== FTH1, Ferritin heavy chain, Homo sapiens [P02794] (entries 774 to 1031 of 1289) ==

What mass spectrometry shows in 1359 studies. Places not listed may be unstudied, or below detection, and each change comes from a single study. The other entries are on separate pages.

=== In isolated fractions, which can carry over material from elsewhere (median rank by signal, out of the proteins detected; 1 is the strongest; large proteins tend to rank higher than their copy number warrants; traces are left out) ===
- breast fibroblasts, extracellular vesicles	#45 of 1100 (1 study)
- Brodmann area 39 cortex, sarkosyl-insoluble fraction	#47 of 1200 (1 study)
- myoblasts, membranes	#90 of 3000 (1 study)
- cerebral cortex, synaptoneurosomes	#140 of 5400 (1 study)
- spinal cord, synaptoneurosomes	#140 of 5500 (1 study)
- MRC-5 cells, membranes	#100 of 2800 (1 study)
- circulating angiogenic cells, culture medium	#66 of 1100 (1 study)
- K562 cells, lysosomes	#140 of 3700 (1 study)
- pancreatic ductal adenocarcinoma cells, secretome	#130 of 3100 (1 study)
- iPSC-derived astrocytes, extracellular vesicles	#140 of 3600 (1 study)
- substantia nigra pars compacta, neuromelanin granules	#82 of 1200 (1 study)
- 3D bone model, culture medium	#120 of 2300 (1 study)
- K562 cells, lysosomal insoluble fraction	#160 of 3600 (1 study)
- Expi293F cells, extracellular vesicles	#140 of 2900 (1 study)
- HCT116 cells, culture medium	#130 of 2400 (1 study)
- T cells, extracellular vesicles	#65 of 560 (1 study)
- keratinocytes, culture medium	#95 of 1200 (1 study)
- placental mesenchymal stromal cells, extracellular vesicles	#83 of 880 (1 study)
- 16HBE14o- cells, extracellular vesicles	#81 of 830 (1 study)
- HEK293 cells, extracellular vesicles	#79 of 770 (1 study)
- mesenchymal stromal cells, extracellular vesicles	#140 of 2200 (1 study)
- H1650 cells, culture medium	#86 of 730 (1 study)
- CD8+ T cells, extracellular vesicles	#77 of 580 (1 study)
- prefrontal cortex, extracellular matrix	#60 of 350 (1 study)
- atherosclerotic plaque, culture medium	#70 of 470 (1 study)
- SW480 cells, culture medium	#200 of 3700 (2 studies)
- mammary epithelial cells, ribosomes	#100 of 880 (1 study)
- vascular smooth muscle cells, extracellular vesicles	#94 of 740 (1 study)
- kidney organoids, cellular fraction	#230 of 4100 (1 study)
- cerebellum, extracellular matrix	#73 of 390 (1 study)
- K562 cells, extracellular vesicles	#130 of 1200 (1 study)
- RPE1 cells, DNA-protein cross-links	#180 of 2200 (1 study)
- IMR-90 cells, insoluble fraction	#330 of 7300 (1 study)
- PANC-1 cells, culture medium	#160 of 1600 (1 study)
- H522 cells, culture medium	#140 of 1300 (1 study)
- H2228 cells, culture medium	#150 of 1300 (1 study)
- H1975 cells, culture medium	#140 of 1200 (1 study)
- HPDE cells, culture medium	#190 of 2000 (1 study)
- aortic valve, extracellular vesicles	#130 of 900 (1 study)
- MDA-MB-231 cells, extracellular vesicles	#180 of 1800 (6 studies, 43 to 250)
- prefrontal cortex, large extracellular vesicles	#140 of 1100 (1 study)
- engineered vascular tissue, ECM-enriched extract (guanidine)	#400 of 7800 (1 study)
- HEK293F cells, sucrose cushion pellet	#210 of 2000 (1 study)
- kidney organoids, extracellular matrix	#280 of 3500 (1 study)
- RT4 cells, amyloid fraction	#170 of 1300 (1 study)
- HEK293T cells, lysosomes	#250 of 2700 (1 study)
- adipocytes, culture medium	#200 of 1600 (1 study)
- PC-3 cells, extracellular vesicles	#160 of 1000 (3 studies, 100 to 220)
- cerebral cortex, microvessels	#400 of 6100 (1 study)
- ARPE-19 cells, late endosomes	#250 of 2400 (1 study)
- cerebrospinal fluid, extracellular vesicles	#190 of 1300 (1 study)
- adipocytes, extracellular vesicles	#160 of 920 (1 study)
- SK-MEL-147 cells, extracellular vesicles	#120 of 500 (1 study)
- dermis, salt-extractable matrix	#140 of 640 (1 study)
- RL95-2 cells, extracellular vesicles	#210 of 1400 (1 study)
- pancreatic cancer stem cells, culture medium	#200 of 1400 (1 study)
- brain microvessels, microvessels	#220 of 1600 (1 study)
- articular cartilage explants, culture medium	#120 of 460 (1 study)
- H1703 cells, culture medium	#190 of 1100 (1 study)
- melanoma cells, 40S ribosomal subunits	#120 of 460 (1 study)
- white matter, extracellular vesicles	#340 of 3500 (1 study)
- parietal cortex, extracellular matrix	#140 of 590 (1 study)
- prefrontal cortex, small extracellular vesicles	#140 of 510 (1 study)
- iPSC-derived astrocytes, extracellular vesicles (Homo sapiens with JC polyomavirus)	#370 of 3600 (1 study)
- ascites, extracellular vesicles	#240 of 1500 (1 study)
- C91/PL cells, virions (Homo sapiens with Human T-lymphotropic virus 1)	#280 of 2100 (1 study)
- hippocampus, lysis buffer extract	#410 of 4300 (1 study)
- HT-1197 cells, amyloid fraction	#240 of 1500 (1 study)
- cerebral cortex, insoluble fraction	#230 of 1200 (1 study)
- glioblastoma cells, culture medium	#310 of 2300 (1 study)
- amniotic fluid, extracellular vesicles	#380 of 3400 (2 studies, 230 to 530)
- urine, extracellular vesicles	#230 of 1200 (2 studies, 190 to 260)
- glioma cells, extracellular vesicles	#210 of 980 (1 study)
- ASC52telo cells, extracellular vesicles	#420 of 3700 (1 study)
- ARPE-19 cells, early endosomes	#350 of 2600 (1 study)
- carotid atherosclerotic plaque, extracellular vesicles	#220 of 980 (2 studies, 190 to 250)
- amniotic mesenchymal stem cells, culture medium	#220 of 970 (1 study)
- angular gyrus, sarkosyl-insoluble fraction	#630 of 7500 (1 study)
- kidney machine perfusate, depleted of abundant proteins	#180 of 600 (1 study)
- nasal epithelial cells, mucus	#460 of 4000 (1 study)
- bone marrow mesenchymal stromal cells, culture medium	#320 of 1900 (1 study)
- MDA-MB-231 cells, culture medium	#390 of 2800 (2 studies, 350 to 440)
- substantia nigra, synaptosomes	#240 of 1100 (1 study)
- aortic valve, core matrisome extract	#200 of 740 (1 study)
- pancreatic cancer cells, culture medium	#280 of 1300 (1 study)
- DOK cells, migrasomes	#360 of 2300 (1 study)
- H1299 cells, nuclear inclusions	#440 of 3300 (1 study)
- PLB-985 cells, extracellular vesicles (Homo sapiens with Aspergillus fumigatus)	#300 of 1500 (1 study)
- HCT116 cells, extracellular vesicles	#270 of 1200 (2 studies, 58 to 480)
- blood plasma, extracellular vesicles	#210 of 740 (1 study)
- bronchoalveolar lavage fluid, depleted of abundant proteins	#280 of 1200 (2 studies, 180 to 370)
- WI-26 fibroblasts, culture medium	#350 of 2000 (1 study)
- frontal cortex, high-speed pellet	#260 of 1100 (1 study)
- dental pulp stem cells, culture medium	#390 of 2300 (1 study)
- MIA PaCa-2 cells, culture medium	#410 of 2600 (1 study)
- amniotic epithelial cells, culture medium	#240 of 890 (1 study)
- colorectal cancer organoids, culture medium	#490 of 3700 (1 study)
- HNSCC cell lines, culture medium	#450 of 3000 (1 study)
- lung, insoluble fraction	#310 of 1400 (1 study)
- IMR-90 cells, lysosomes	#310 of 1300 (1 study)
- HEK293T cells, extracellular vesicles	#500 of 3400 (2 studies, 46 to 950)
- IMR-90 cells, soluble fraction	#750 of 7100 (1 study)
- myotubes, culture medium	#460 of 2500 (1 study)
- PLB-985 cells, extracellular vesicles	#360 of 1500 (1 study)
- HEK293F cells, cytoplasm	#710 of 5700 (1 study)
- MCF10A cells, extracellular vesicles	#350 of 1300 (2 studies, 120 to 580)
- OMM2.5 cells, extracellular vesicles	#380 of 1600 (1 study)
- KU812 cells, RNA-binding proteome	#360 of 1400 (1 study)
- appendix, lysosome-enriched fraction	#460 of 2100 (1 study)
- pancreatic stellate cells, culture medium	#330 of 1100 (1 study)
- aorta, anion exchange early peak	#350 of 1200 (1 study)
- induced pluripotent stem cells, culture medium	#400 of 1600 (1 study)
- lung, soluble fraction	#490 of 2300 (1 study)
- HT-29 cells, extracellular vesicles	#500 of 2300 (1 study)
- COLO 205 cells, culture medium	#500 of 2200 (1 study)
- hippocampus, RIPA buffer extract	#720 of 4200 (1 study)
- fibroblasts, culture medium	#470 of 1700 (1 study)
- HUVEC, culture medium	#630 of 3100 (1 study)
- aorta, anion exchange late peak	#460 of 1700 (1 study)
- AGS cells, extracellular vesicles (Homo sapiens with Helicobacter pylori)	#450 of 1600 (1 study)
- bronchial epithelial cells, mucus	#740 of 4000 (1 study)
- glomerulus, cellular fraction	#580 of 2300 (1 study)
- MCF-7 cells, extracellular vesicles	#560 of 2000 (2 studies, 540 to 580)
- LoVo cells, culture medium	#580 of 2100 (1 study)
- LS1034 cells, culture medium	#980 of 5700 (1 study)
- HT-29 cells, culture medium	#600 of 2200 (1 study)
- iPSC-derived cardiac fibroblast matrix, decellularized extracellular matrix	#1000 of 5700 (1 study)
- liver, low-speed pellet	#810 of 3600 (1 study)
- BxPC-3 cells, culture medium	#690 of 2600 (1 study)
- HCT116 cells, cytoplasm	#720 of 2700 (1 study)
- HEK293F cells, cytosol	#760 of 2900 (1 study)
- retina, lysis buffer extract	#940 of 4400 (1 study)
- PANC-1 cells, extracellular vesicles	#720 of 2500 (1 study)
- HEK293F cells, microsomes	#860 of 3500 (1 study)
- BEAS-2B cells, cytoplasm	#910 of 3800 (1 study)
- colorectal cancer cell lines, culture medium	#940 of 4100 (1 study)
- lung cancer cell lines, culture medium	#980 of 4100 (1 study)
- iPSC-derived cortical neurons, insoluble fraction	#890 of 3200 (1 study)
- foreskin fibroblasts, cytoplasm	#1200 of 5900 (1 study)
- HEK293T cells, REEP5-positive ER membrane vesicles	#1000 of 3700 (1 study)
- HBEC34-KT cells, culture medium	#1300 of 5000 (1 study)
- foreskin fibroblasts, nucleus	#1200 of 4500 (1 study)
- HEK293T cells, microsomes	#1500 of 6400 (1 study)
- NGP cells, plasma membrane	#1400 of 5500 (1 study)
- LAPC-4 cells, extracellular vesicles	#1600 of 5600 (1 study)
- fibroblasts, cytosol	#1800 of 6100 (1 study)

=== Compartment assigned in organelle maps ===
- lysosome	MRC-5 cells, fibroblasts, HEK293 cells, A549 cells
- Golgi apparatus, including endosome and lysosome	HCC827 cells, NCI-H322 cells, U251 cells

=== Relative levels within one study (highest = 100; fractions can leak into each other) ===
- pleura cancer cell lines 100, kidney cancer cell lines 71, upper aerodigestive tract cancer cell lines 67, stomach cancer cell lines 66, down to thyroid cancer cells 31
- BT-549 cells 100, HCC1187 cells 67, HCC1569 cells 45, LCC2 cells 44, down to SK-BR-3 cells 25
- BT-549 cells 100, HCC1937 cells 45, MDA-MB-231 cells 40, HCC2157 cells 33, down to HCC1599 cells 20
- cortical neurons 100, induced pluripotent stem cells 60, neural progenitor cells 21
- foreskin fibroblasts 100, induced pluripotent stem cells 84, embryoid bodies 28
- induced pluripotent stem cells 100, HT-29 cells 29, RKO cells 28
- embryonic stem cells 100, foreskin fibroblasts 41, embryoid bodies 34
- Caki-2 cells 100, Caki-1 cells 49, A-498 cells 43, ACHN cells 32, down to ECRF24 cells 4
- BV-173 cells cell surface 100, TOM-1 cells cell surface 91, SUP-B15 cells cell surface 26, SEM cells cell surface 22
- KG-1a cells 100, HL-60 cells 68, SD-1 cells 55, MM1 cells 50, down to OCI-AML2 cells 6
- SK-MEL-1 cells 100, SK-MEL-3 cells 72, RPMI-7951 cells 51, SH-4 cells 30, down to A375 cells 18
- COG-LL-355h cells 100, COG-LL-394h cells 67, MHH-CALL-4 cells 50, PEER cells 34, down to NALM-6 cells 6
- COR-L24 cells 100, TT cells 56, KYSE-270 cells 32, SU.86.86 cells 28
- SK-N-AS cells 100, CAL-33 cells 88, Jurkat cells 86, HEK293T cells 49
- pelvis 100, vertebra 70, skull 27
- white adipose tissue 100, adipocytes 98, stromal vascular fraction 35
- Huh7 cells 100, SNU-387 cells 70, PH5CH hepatocytes 32, SNU-182 cells 30, down to PLC/PRF/5 cells 5
- K562 cells 100, NCI-H2030 cells 45, A431 cells 36, SK-MEL-147 cells 34, down to SK-MEL-2 cells 4
- lung cancer cell lines culture medium 100, colorectal cancer cell lines culture medium 86, cancer-associated fibroblasts culture medium 57, pancreatic cancer cell lines culture medium 54
- SW1990 cells 100, PANC-1 cells 65, MIA PaCa-2 cells 54, HPAC cells 34, down to Panc 10.05 cells 10
- Huh7 cells 100, SNU-387 cells 69, PH5CH-LTm cells 68, PH5CM-LTb1 cells 60, down to PLC/PRF/5 cells 5
- pancreatic stellate cells 100, PANC-1 and stellate cell co-culture 38, PANC-1 cells 25
- pancreatic stellate cells 100, PANC-1 and stellate cell co-culture 22, PANC-1 cells 14
- CaOV3 cells 100, JHOC-5 cells 43, OVSAHO cells 42, IGROV1 cells 24, down to KURAMOCHI cells 14
- bone marrow reticulocytes 100, red blood cells 4, reticulocytes 2
- gastric tumor stroma 100, gastric tumor tissue immune cells 38, gastric tumor tissue 23
- fractions of neural stem cells: whole 100, cytosol 94, nucleus 46
- fractions of DiFi cells: non-vesicular fraction 100, heavy extracellular vesicles 4, extracellular vesicles 1
- MOLM-16 cells 100, K562 cells 23, NOMO-1 cells 20
- MCF10A cells 100, BT-549 cells 39, MDA-MB-231 cells 13
- fractions of HEK293T cells: REEP5-positive ER membrane vesicles 100, microsomes 98, whole 21
- fractions of HEK293T cells: SEC61b-positive ER membrane vesicles 100, microsomes 58, whole 23
- fractions of aorta: anion exchange early peak 100, anion exchange late peak 17, whole extract 14
- fractions of MDA-MB-231 cells: small extracellular vesicles 100, blebbisomes 78, motile vesicles 72, large extracellular vesicles 37

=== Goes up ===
- 6 Gy irradiation (48 h) vs untreated, in PBRM1 knockout cells — human 1BR3-hTERT immortalized fibroblasts — 1.3-fold (n=2)
- long-term zinc treatment vs untreated — human 22Rv1 prostate cancer cells — 3.6-fold (n=3)
- vemurafenib (24 h) vs untreated — human A375 melanoma cells — 2.3-fold (n=3)
- CR-1-31-B (10 nM, 36 h) vs DMSO — human A375 melanoma cells — 1.6-fold (n=4)
- PR8 wild-type influenza A virus infection vs mock — human A549 cells — 2.5-fold (n=6)
- PR8 virus with NS1 F103/M106 infection vs mock — human A549 cells — 4.6-fold (n=6)
- NS1 G184R vs NS1 G184 virus (dsRNA-binding mutant, F103/M106 background) — human A549 cells — 1.8-fold (n=6)
- tubercidin vs DMSO, SARS-CoV infected — human A549-ACE2 cells — 1.7-fold (n=4)
- tubercidin vs DMSO, SARS-CoV-2 infected — human A549-ACE2 cells — 1.6-fold (n=4)
- UNC0642 vs DMSO, SARS-CoV-2 infected — human A549-hACE2 cells — 1.7-fold (n=2)
- 3D culture vs 2D adherent culture, control shGFP cells — human A673 Ewing sarcoma cells — 1.4-fold (n=3)
- shRPL3 with RPL3L expression vs parental RPL3-expressing cells, both with doxycycline for 8 days — human AC16 cardiomyocyte cell line cells — 1.5-fold (n=3)
- TGF-β1 (2 ng/ml, days 7-13) vs untreated, both at day 13 — primary human alveolar type 2 epithelial cells cultured in decellularized human lung slices (newly synthesized proteins) — 2.5-fold (n=4)
- nsp15 K290A EndoU mutant vs wild-type SARS-CoV-2 (72 h) — human stem cell-derived lung alveolar type II epithelial cells — 1.5-fold (n=3)
- SARS-CoV-2 infection vs mock — primary human brain astrocytes cultured from healthy cortical tissue — 1.8-fold (n=3)
- EBV infection (2 days) vs uninfected — primary B cells isolated from human peripheral blood and cultured — 1.9-fold (n=3)
- 24 h after induction vs uninduced, both DMSO vehicle — chromatin fraction of human BLaER1 cells — 7.8-fold (n=3)
- ARDS vs healthy control — sorted CD14++CD16- classical blood monocytes of adults — 30-fold (n=4)
- leukocyte adhesion deficiency vs healthy — purified blood neutrophil granulocytes from humans — 12-fold (n=3)
- COVID-19 patients vs healthy controls — high-abundance-protein-depleted serum from adult humans — 1.4-fold (n=7)
- anoxia vs 20% oxygen — cultured human bone marrow mesenchymal stem cells — 3.3-fold (n=3)
- ischemia vs 20% oxygen — cultured human bone marrow mesenchymal stem cells — 2.9-fold (n=3)
- bone marrow (immature) reticulocytes vs circulating reticulocytes — human bone marrow reticulocytes vs human circulating reticulocytes isolated from peripheral blood — 62-fold (n=4)
- 50 µM morphine (24 h) vs untreated — extracellular vesicles released by primary human brain microvascular endothelial cells grown in culture — 6-fold (n=3)
- complicated lesion vs healthy artery — human carotid artery tissue — quantified only in Complicated lesion (n=5)
- complicated lesion vs atheromatous plaque — human carotid artery tissue — quantified only in Complicated lesion (n=5)
- inflamed Crohn's disease vs non-IBD control — colon mucosa from surgical resections of humans — 3.4-fold (n=8)
- interferon gamma (600 ng/ml, 48 h) vs DMSO vehicle control — colorectal cancer patient-derived organoid cells expanded in culture — 2-fold (n=3)
- 1% O2 vs 20% O2 for 7 days — primary human coronary artery endothelial cells cultured for 7 days — 6.4-fold (n=5)
- neurons vs neural progenitor cells — cortical neurons differentiated from human induced pluripotent stem cells vs neural progenitor cells differentiated from human induced pluripotent stem cells — 3.8-fold (n=6)
- cortical organoids (IDMA medium) vs undifferentiated iPSCs — 10-week cortical organoids differentiated from human induced pluripotent stem cells vs human induced pluripotent stem cells (UCLiOO017-A-1 line) — 3.2-fold (n=3)
- STOML2 knockout vs wild type — mitochondria isolated from cultured human cells — 2.5-fold (n=3)
- covalent PIN1 inhibitor CL41 vs DMSO — cultured human cells — 4.6-fold (n=2)
- covalent PIN1 inhibitor CL71 vs DMSO — cultured human cells — 1.9-fold (n=2)
- Torin plus ATR inhibitor vs Torin alone — cultured human cells (FamC set) — 2.5-fold (n=4)
- Torin plus ATR inhibitor vs Torin alone — cultured human cells (FamB set) — 4.7-fold (n=4)
- STM METTL3 inhibitor vs DMSO — cultured human cells — 1.5-fold (n=4)
- 90 days of differentiation vs undifferentiated stem cells — human neocortex-derived neuroepithelial stem cell cultures — 3.2-fold (n=3)
- 120 days of differentiation vs undifferentiated stem cells — human neocortex-derived neuroepithelial stem cell cultures — 2-fold (n=2)
- 3D bioreactor vs 2D plate culture, exomeres — conditioned medium of human DiFi colorectal cancer cells — 28-fold (n=3)
- miR-497-5p mimic vs negative control mimic — human DLD-1 colorectal cancer cells — 1.6-fold (n=3)
- SBDS siRNA vs AllStars control siRNA — embryoid bodies differentiated from human hi12 iPSCs — 1.4-fold (n=3)
- polychromatophilic stage vs late basophilic stage — FACS-sorted erythroid cells from in vitro differentiation of human CD34+ hematopoietic stem and progenitor cells — 2.4-fold (n=4)
- orthochromatic stage vs polychromatophilic stage — FACS-sorted erythroid cells from in vitro differentiation of human CD34+ hematopoietic stem and progenitor cells — 1.9-fold (n=4)
- YRDC knockdown vs control knockdown, both in high threonine medium — human GSC456 glioblastoma stem cells — 2-fold (n=4)
- UVA irradiation (24 h) vs unirradiated — human HaCaT keratinocyte cell line — 1.9-fold (n=5)
- IL-1β vs vehicle control — human HaCaT keratinocyte cell pellets — 1.9-fold (n=5)
- gefitinib-resistant HCC827/GR vs parental HCC827 — human HCC827 lung adenocarcinoma cells — 4.3-fold (n=3)
- TGFB1 (10 ng/mL, 48 h) vs untreated — human HCCLM3 hepatocellular carcinoma cells — 5.6-fold (n=3)
- Melissa officinalis extract (375 µg/ml, 48 h) vs vehicle control — human HCT116 colorectal carcinoma cells — 1.5-fold (n=3)
- 20 µM berberine vs DMSO control — human HCT116 colon cancer cells — 2.7-fold (n=3, technical repeats)
- CB039 (24 h) vs DMSO — human HCT-116 colon cancer cells — 1.6-fold (n=4)
- CB093 (24 h) vs DMSO — human HCT-116 colon cancer cells — 1.5-fold (n=4)
- CSC-enriched spheroids in serum-free 3D culture vs adherent parental cells in serum-containing medium — human HCT116 colorectal cancer cells — 21-fold (n=3)
- ATTR amyloidosis vs AL amyloidosis — formalin-fixed paraffin-embedded endomyocardial biopsies from human heart — 1.7-fold (n=28)
- AAV5 triple transfection (72 h) vs mock transfection — human FreeStyle 293-F (HEK293) suspension cells — 1.9-fold (n=3)
- alternative oxidase expression vs none, in COX4I1/COX4I2 knockout cells — human HEK293 cells — 2.3-fold (n=3, technical repeats)
- alternative oxidase expression vs none, in COX6B1 knockout cells — human HEK293 cells — 2.4-fold (n=3, technical repeats)
- AOX expression in COX6B1 knockout vs COX6B1 knockout — human HEK293 cells — 2.4-fold (n=3)
- hypoxia (1% O2, 1 week) vs normoxia (21% O2) — human HEK293 wild-type cells — 2.5-fold (n=3)
- TSPAN3 overexpression vs CD63 overexpression — extracellular vesicles from human HEK-293T cells — 1.6-fold (n=3)
- MG132 vs DMSO in complete medium — human HEK293T cells — 2.9-fold (n=4)
- MG132 vs DMSO in cysteine-free medium — human HEK293T cells — 3.4-fold (n=4)
- LYSET knockout vs wild type — lysosomes purified from human HEK293T cells — 5.7-fold (n=3)
- simvastatin (25 µM, 48 h) vs vehicle control — human HepG2 cells — 2.2-fold (n=3, technical repeats)
- venetoclax-azacitidine resistant subline vs parental — human HL-60 acute myeloid leukemia cells — 4.3-fold (n=4)
- sodium butyrate (0.5 mM, 5 days) vs undifferentiated — human HL-60 clone 15 cells — 3.8-fold (n=4)
- sodium butyrate plus IL-5 (5 days) vs undifferentiated — human HL-60 clone 15 cells — 5.9-fold (n=4)
- PSTK knockout vs wild type, both treated with BSO — human HT-1080 cells — 2-fold (n=5)
- BSO vs untreated, in PSTK knockout cells — human HT-1080 cells — 2.8-fold (n=5)
- PHD2 and GSTP1 double knockout vs control — human HT29 colorectal cancer cells — 10-fold (n=3)
- 25 µM mitragynine (24 h) vs DMSO vehicle — human HT-29 colorectal adenocarcinoma cells — 4.9-fold (n=5)
- 50 µM mitragynine (24 h) vs DMSO vehicle — human HT-29 colorectal adenocarcinoma cells — 9.1-fold (n=5)
- SARS-CoV infection (24 h) vs mock — human Huh7 hepatoma cells — 1.9-fold (n=3)
- 1 mM FAC vs untreated — human Huh7 hepatoma cells — 3.6-fold (n=4)
- 10 mM FAC vs untreated — human Huh7 hepatoma cells — 3.3-fold (n=4)